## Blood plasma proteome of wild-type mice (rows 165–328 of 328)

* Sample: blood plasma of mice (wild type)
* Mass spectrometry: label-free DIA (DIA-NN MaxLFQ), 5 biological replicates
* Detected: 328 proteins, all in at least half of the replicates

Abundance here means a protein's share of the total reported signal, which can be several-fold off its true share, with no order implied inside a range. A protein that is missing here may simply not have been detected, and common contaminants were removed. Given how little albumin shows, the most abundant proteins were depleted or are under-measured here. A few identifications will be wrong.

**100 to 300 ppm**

* Man1a1
* Ig kappa chain V-II region 2S1.3 (P01629)
* Thbs1
* Vcam1

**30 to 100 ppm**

* Aldob
* Amy1
* Apcs
* Bche
* C1qa
* C1qtnf3
* Ca1
* Cd93
* Cdh1
* Cdh5
* Ces2e
* Chga
* Clec11a
* Clec3b
* Col1a1
* Col3a1
* Colec11
* Ctsz
* F7
* F9
* Fbln5
* Fgl1
* Flt4
* Gp5
* Gsto1
* Hspa5
* Icam1
* Igfbp3
* Igfbp4
* Iglc3
* Lap3
* Lcp1
* Ldha
* Loxl1
* Ltf
* Man2b1
* Mertk
* Mst1
* Mstn
* Napsa
* Ncam1
* Obp1a
* Ig kappa chain V-V region MOPC 173 (P01643)
* Ig kappa chain V-III region PC 2880/PC 1229 (P01654)
* Ig kappa chain V-VI region XRPC 44 (P01675)
* Ig kappa chain V-III region 50S10.1 (P03977)
* Pcyox1
* Plxdc2
* Postn
* Pros1
* Psap
* Psma3
* Psma5
* Psma6
* Psma7
* Psmb4
* Psmb6
* Sell
* Serpina3c
* Thbs4
* Tnc
* Umod
* Vasn
* Vwf

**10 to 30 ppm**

* Amy2a5
* Angptl3
* Angptl6
* Anpep
* Antxr2
* Blmh
* Ces2c
* Ces3a
* Col1a2
* Colec10
* Crisp1
* Ctsd
* Ctss
* Dkk3
* Dpep2
* Dpp4
* Dsg2
* Eef1a1/Eef1a2
* Efemp2
* Enpp2
* Erap1
* F11
* Fap
* Ganab
* Gapdh
* Gda
* Ghr
* Gpx1
* Grn
* H6pd
* Hsp90b1
* Hspa8
* Hspg2
* Icoslg
* Igfbp2
* Igfbp5
* Lipc
* Lrp1
* Nid1
* Nme2
* Nrp1
* Olfm1
* Ig kappa chain V-II region 26-10 (P01631)
* Ig heavy chain V region AMPC1 (P01803)
* MLV-related proviral Env polyprotein (P10404)
* Pdia3
* Pepd
* Pgam2
* Pigr
* Plod1
* Prdx2
* Prg4
* Psma1
* Psma4
* Psmb1
* Psmb10
* Psmb7
* Retnlg
* Scgb2b2
* Slc3a2
* Sod3
* Sord
* Sparcl1
* Taldo1
* Tgfbi
* Tkt
* Vcl
* Xdh
* Ywhae

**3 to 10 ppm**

* Actr3
* Adh1
* Apoa5
* B4galnt1
* Clec4f
* Cst3
* Ggh
* Hsp90aa1/Hsp90ab1
* Hsp90ab1
* Hspa4
* Mmp2
* Mrc1
* Nucb1
* Orm2
* Ig gamma-2A chain C region secreted form (P01864)
* Ig kappa chain V-II region 17S29.1 (P03976)
* Ppia
* Psmb2
* Ptprm
* Rap1a/Rap1b
* Reln
* Sirpa
* Sod1
* Tln1
* Tpm3
* Ywhaz

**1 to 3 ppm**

* Rarres2